LOC100792299 Small ubiquitin-related modifier, Glycine max

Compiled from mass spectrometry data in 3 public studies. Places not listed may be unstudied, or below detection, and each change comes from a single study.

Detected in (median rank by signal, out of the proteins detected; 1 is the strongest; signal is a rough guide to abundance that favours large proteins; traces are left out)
radicle  no. 710 of 3100 (1 study)
leaf  no. 660 of 1900 (1 study)
root  no. 1500 of 5500 (1 study)